Title: Retinal metabolites in streptozotocin-induced neonatal hyperglycemic mice versus vehicle controls

Mouse pups received streptozotocin intraperitoneally every day from postnatal day 1 to 9, which destroys insulin-producing beta cells and makes them hyperglycemic from about day 8. In this model of phase I retinopathy of prematurity, normal growth of retinal blood vessels is delayed. Retinas were collected at day 10 and compared with those of age-matched saline-injected controls by hydrophilic-interaction LC-MS.

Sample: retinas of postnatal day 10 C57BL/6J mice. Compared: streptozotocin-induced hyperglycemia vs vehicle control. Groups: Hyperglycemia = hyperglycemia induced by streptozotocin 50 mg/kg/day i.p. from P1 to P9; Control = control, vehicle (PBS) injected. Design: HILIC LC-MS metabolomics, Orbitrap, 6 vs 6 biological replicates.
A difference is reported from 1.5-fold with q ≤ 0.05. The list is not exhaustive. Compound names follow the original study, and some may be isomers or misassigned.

Of 129 compounds tested, 9 were higher and 4 lower in “Hyperglycemia” than in “Control”.

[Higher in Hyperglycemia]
- Hypotaurine	4.3x
- N-Acetylcysteine	2.3x
- Guanidoacetic acid	2.3x
- Thymidine	2x
- N-Acetylphenylalanine	1.9x
- beta-Alanine	1.7x
- Saccharopine	1.6x
- Kynurenine	1.6x
- Betaine	1.5x

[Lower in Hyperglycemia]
- N-Acetylornithine	5.3x
- Cysteine	2.8x
- 3-Hydroxybutyric acid	2.2x
- 1-Methylnicotinamide	2x

Hypotaurine is the largest rise while cysteine falls, consistent with more cysteine being channelled towards taurine synthesis. Guanidinoacetic acid, the precursor of creatine, and N-acetylcysteine are also up, while N-acetylornithine and 3-hydroxybutyrate fall. Streptozotocin is a toxic alkylating agent, so some differences may reflect drug effects beyond raised blood glucose.